Title: Drosophila melanogaster Coatomer subunit gamma (gammaCOP)

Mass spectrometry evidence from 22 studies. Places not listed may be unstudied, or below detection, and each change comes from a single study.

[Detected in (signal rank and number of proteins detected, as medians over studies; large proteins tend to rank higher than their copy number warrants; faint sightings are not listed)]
S2R+ cells; rank 180 of 4200 (1 study)
male accessory gland; rank 160 of 1500 (1 study)
preblastoderm embryo extract; rank 300 of 2500 (1 study)
S2 cells; rank 290 of 1400 (1 study)
S2 cells (Drosophila melanogaster with Cricket paralysis virus); rank 290 of 1400 (1 study)
midgut; rank 320 of 1400 (3 studies, 160 to 330)
prepupa; rank 800 of 6900 (1 study)
larva; rank 970 of 5100 (2 studies, 880 to 1100)
trachea; rank 360 of 700 (1 study)
head; rank 930 of 4600 (4 studies, 340 to 1000)
testis; rank 1200 of 5700 (1 study)
whole body; rank 1200 of 3100 (3 studies, 620 to 1400)
flight muscle; rank 1100 of 2200 (1 study)
female reproductive tract; rank 980 of 1700 (1 study)

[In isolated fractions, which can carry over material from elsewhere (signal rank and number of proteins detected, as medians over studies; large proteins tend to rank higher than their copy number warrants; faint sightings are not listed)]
S2 cells, lipid droplets; rank 120 of 4100 (1 study)
ovarian somatic cells, chromatin; rank 180 of 690 (1 study)
L2-4 cells, soluble nuclear extract; rank 590 of 3800 (1 study)
embryo, nucleus; rank 600 of 3600 (1 study)
L2-4 cells, cytoplasm; rank 620 of 3300 (1 study)
L2-4 cells, membranes; rank 730 of 3900 (1 study)
Kc167 cells, nucleus; rank 800 of 3600 (1 study)
L2-4 cells, chromatin; rank 980 of 3400 (1 study)